## FUCA2 (Alpha-L-fucosidase) in Macaca mulatta

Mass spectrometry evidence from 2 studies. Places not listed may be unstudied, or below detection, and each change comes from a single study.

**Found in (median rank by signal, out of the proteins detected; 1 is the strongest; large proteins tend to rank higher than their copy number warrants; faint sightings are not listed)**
* facial skin; no. 970 of 3400 (1 study)
* femoral vein; no. 1200 of 3300 (1 study)
* thyroid gland; no. 1600 of 5000 (1 study)
* stomach; no. 1900 of 6600 (1 study)
* lung; no. 2600 of 6200 (1 study)
* fallopian tube; no. 3000 of 6400 (1 study)
* cecum; no. 3100 of 6500 (1 study)

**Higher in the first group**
* gestation day 135 vs day 85 [albumin-depleted amniotic fluid from pregnant rhesus macaques]: 1.4× (n=7)